## Human U937 cells after 3 h of TNF versus untreated cells

U937 human myeloid cells were exposed to the cytokine TNF alone for 3 hours, and whole-cell proteomes were compared with untreated cells. On its own, TNF mainly activates NF-kappa-B signalling rather than killing these cells. It does this by triggering the degradation of the inhibitory IkB proteins.

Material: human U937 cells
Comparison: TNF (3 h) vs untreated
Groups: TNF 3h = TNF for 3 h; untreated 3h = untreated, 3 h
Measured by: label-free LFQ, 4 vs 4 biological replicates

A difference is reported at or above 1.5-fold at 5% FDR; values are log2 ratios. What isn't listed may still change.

Of 4612 proteins compared, none was higher and 1 lower in “TNF 3h” than in “untreated 3h”.

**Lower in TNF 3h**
NFKBIB; -1.5, 4/4 agree

IkB-beta (NF-kappa-B inhibitor beta) is lower, consistent with TNF-induced IkB degradation.